**NDPK3, Nucleoside diphosphate kinase III, chloroplastic/mitochondrial, Arabidopsis thaliana**

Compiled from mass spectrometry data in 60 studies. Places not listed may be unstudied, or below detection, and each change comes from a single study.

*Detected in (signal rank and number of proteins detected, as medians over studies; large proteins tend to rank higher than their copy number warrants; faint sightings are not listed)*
* leaf trichomes | #40 of 940 (1 study)
* cultured cells | #180 of 5100 (2 studies, 87 to 280)
* root | #200 of 4800 (7 studies, 34 to 340)
* seed | #280 of 4600 (2 studies, 260 to 290)
* whole plant | #340 of 4900 (3 studies, 240 to 450)
* rosette | #280 of 3100 (4 studies, 120 to 400)
* mature pollen | #300 of 3700 (1 study)
* seedling | #330 of 4000 (17 studies, middle half 270 to 480)
* shoot | #470 of 5200 (4 studies, 85 to 620)
* leaf | #400 of 2600 (14 studies, middle half 310 to 500)
* seedling (Arabidopsis thaliana with Actinacidiphila bryophytorum) | #390 of 2400 (1 study)
* seedling (Arabidopsis thaliana with Actinacidiphila cocklensis) | #440 of 2400 (1 study)
* embryo | #460 of 1900 (1 study)
* leaf epidermis (Arabidopsis thaliana with Fusarium graminearum) | #810 of 3600 (1 study)
* leaf epidermis | #1300 of 3700 (1 study)

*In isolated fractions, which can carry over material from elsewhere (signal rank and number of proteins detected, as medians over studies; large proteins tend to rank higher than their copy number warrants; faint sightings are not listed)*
* pollen, mitochondria | #52 of 880 (1 study)
* chloroplasts | #250 of 3700 (1 study)
* seed, monosomes | #430 of 6300 (1 study)
* leaf, membranes | #310 of 2600 (1 study)
* seed, polysomes | #520 of 5300 (1 study)
* leaf, thylakoid membranes | #240 of 1100 (1 study)
* inflorescence, nuclei-enriched extract | #510 of 3200 (1 study)
* shoot, thylakoids | #580 of 2600 (1 study)
* hypocotyl, cytosol | #820 of 2900 (1 study)

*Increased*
* seeds of Arabidopsis thaliana Col-0; 48 h vs 26 h after imbibition: 1.7× (n=3)
* seeds of Arabidopsis thaliana accession Col-0; imbibed (48 h) vs freshly harvested seeds, polysomal fraction: 4.1× (n=3)
* seedlings of Arabidopsis thaliana Col-0; gun1-101 clpc1 double mutant (20 days) vs wild type (11 days): 1.5× (n=3)
* seedlings of Arabidopsis thaliana Col-0; 150 mM NaCl for 2 days vs untreated, in Col-0: 2.7× (n=3)

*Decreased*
* Arabidopsis thaliana suspension cell cultures; phosphate vs phosphate-starved: 2× (n=4)
* Arabidopsis thaliana suspension cell cultures; phosphate vs phosphite: 1.7× (n=4)
* nuclei-enriched soluble extracts of inflorescences from Arabidopsis thaliana ap1-11 mutant plants expressing GFP-tagged AP1; AP1tet-GFP vs wild-type AP1-GFP: 2× (n=5)

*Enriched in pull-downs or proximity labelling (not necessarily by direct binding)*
* streptavidin pull-downs of mitochondria from Arabidopsis thaliana root cell cultures; MTF BirA mitochondrial pull-down vs wild-type control pull-down: 2.8× (n=3)
* mRACE affinity purifications from Arabidopsis thaliana root cultures; mRACE pull-down of MTF-labelled mitochondria vs wild-type negative control, root cultures: 3.1× (n=3)
* AtGRP7 RNA-bait pull-downs from nuclear protein extract of Arabidopsis thaliana seedlings vs empty-bead pull-downs from nuclear protein extract of Arabidopsis thaliana seedlings; AtGRP7 RNA bait pull-down vs empty beads: 7× (n=4)